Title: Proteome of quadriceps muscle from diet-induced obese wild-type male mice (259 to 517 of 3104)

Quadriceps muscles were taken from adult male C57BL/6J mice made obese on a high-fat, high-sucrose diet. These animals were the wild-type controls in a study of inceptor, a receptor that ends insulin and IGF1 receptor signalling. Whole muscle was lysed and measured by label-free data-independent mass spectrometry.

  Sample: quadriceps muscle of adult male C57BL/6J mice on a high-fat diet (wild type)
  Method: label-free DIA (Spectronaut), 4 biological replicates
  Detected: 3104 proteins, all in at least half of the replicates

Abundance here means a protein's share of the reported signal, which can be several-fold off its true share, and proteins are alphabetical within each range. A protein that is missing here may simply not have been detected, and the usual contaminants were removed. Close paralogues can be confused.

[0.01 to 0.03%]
  Acat1
  Actbl2
  Aimp2
  Aldh1a1
  Anxa6
  Asrgl1
  Atl2
  Atp1b1
  Atp2a2
  Atp5f1d
  Atp5me
  Atp5pf
  Banf1
  Bgn
  Camk2a
  Camk2b
  Capg
  Cbr1
  Cct2
  Cdc42
  Clip1
  Cmbl
  Col12a1
  Col5a2
  Col6a1
  Coq9
  Cox5b
  Crip1
  Crip2
  Cs
  Cyb5r1
  Dld
  Dnajc11
  Dnm1l
  Dusp3
  Echs1
  Eef1g
  Eef2
  Eif3a
  Eif4a2
  Eml1
  Etfb
  Fabp4
  Fhl3
  Fkbp1a
  Fkbp3
  Fth1
  Gsta3
  Gsto1
  H1-3
  H2bc7
  Hadha
  Hk2
  Hnrnpa2b1
  Hspa1l
  Hspa9
  Hspg2
  Idh2
  Idh3b
  Ighg2b
  Igkc
  Kera
  Kgd4
  Lmna
  Lum
  Lypla1
  Maob
  Map2k6
  Mapt
  Mtco2
  Mtrf1l
  Mycbp2
  Myh1
  Myh3
  Myh6
  Nampt
  Naxe
  Ndufa9
  Ndufab1
  Ndufb4
  Ndufs7
  Nme1
  Oat
  Ola1
  Opa1
  Padi2
  Pbxip1
  Pcmt1
  Pdia4
  Pdlim3
  Pitpna
  Ppif
  Ppp1r7
  Ppp2r1a
  Ppp3ca
  Prdx2
  Prdx6
  Prelp
  Prxl2b
  Ptpa
  Rasd2
  Rbfox2
  Rdx
  Rhoa
  Rpl14
  Rpl15
  Rpl18
  Rpn1
  Rps23
  Rps27a
  Rps6
  Rtn4
  Ryr1
  Sar1a
  Scrn3
  Sdha
  Sdr39u1
  Serpina1e
  Serpina3k
  Sh3bgr
  Snap91
  Stac3
  Synm
  Synpo2l
  Sypl2
  Tcap
  Tma7
  Tmpo
  Tmx4
  Trdn
  Tuba8
  Txn2
  Ube2n
  Ufc1
  Ugt1a5
  Ugt2b34
  Uqcrh
  Uqcrq
  Vapa
  Vdac2
  Vmp1
  Vps50
  Vps72
  Wdr1
  Ywhag

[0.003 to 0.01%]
  Abcc9
  Acsl1
  Adh5
  Akr1a1
  Ano10
  Apoa1
  Arl8b
  Art3
  Atp1b2
  Atp5f1e
  Atp6v1a
  Bdh1
  Blvra
  Bnip3
  Brat1
  Cacng6
  Calr
  Capn2
  Capns1
  Cct4
  Cct6a
  Cmya5
  Col6a3
  Coq8a
  Cpt2
  Ctsb
  Ctsd
  Cul5
  Cyb5a
  Cyc1
  Dag1
  Dars1
  Dlat
  Dnajc28
  Ech1
  Edf1
  Fbn1
  Fhod1
  Flnc
  Gdi2
  Gpx1
  Gpx3
  Gpx4
  Gstm4
  H1-2
  H1-4
  Hacd1
  Hadhb
  Hdhd2
  Hhatl
  Hmox2
  Hsp90b1
  Hspa1b/Hspa1a
  Hspb1
  Kti12
  Ldhb
  Lta4h
  Map2k2
  Mdp1
  Micos10
  Mthfd1
  Mtm1
  Myoz2
  Ndufa10
  Ndufa5
  Ndufb3
  Ndufb5
  Ndufb6
  Ndufs3
  Ndufs4
  Ndufv3
  Nqo1
  Ogdh
  Otub1
  Pafah1b1
  Pcca
  Pck1
  Plec
  Prkaca
  Prkacb
  Prkag1
  Prkar1a
  Psme3
  Rab10
  Ranbp1
  Rpl12
  Rpl26
  Rpl3l
  Rps11
  Rps17
  Rps3
  Rps4x
  S100a6
  Samm50
  Selenot
  Serpina1d
  Skp1
  Slc25a12
  Slc39a7
  Sntb1
  Snx3
  Sypl1
  Tgm2
  Thbs4
  Tigar
  Timm9
  Tnks
  Tpt1
  Ttn
  Ube2d3
  Ube2g1
  Ube2v2
  Uqcrc2
  Usp5